# Staphylococcus aureus SAUSA300_1012 (UPF0358 protein SAUSA300_1012) [Q2FHW8]

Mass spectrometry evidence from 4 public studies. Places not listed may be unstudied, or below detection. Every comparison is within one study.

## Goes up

- Stk1 (pknB) disruption vs control sdrE disruption, in Staphylococcus aureus USA300 JE2 transposon mutants grown overnight in Todd Hewitt broth: 1.6x (n=4)
- 500 µM 2,2-dipyridyl (6 h) vs untreated, in Staphylococcus aureus USA300 LAC wild-type cells grown in TSB: quantified only in DIP treated (n=3)
- 6 µM L15 (5 h) vs DMSO, in Staphylococcus aureus USA300 Lac (JE2) cells: 1.9x (n=4)
- growth on bovine serum vs growth on BHI, in Staphylococcus aureus JE2 (MRSA) cultures grown on agar: 4.3x (n=5)

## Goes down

- growth in milk vs growth on bovine serum, in Staphylococcus aureus JE2 (MRSA) cultures grown on agar: 3.2x (n=5)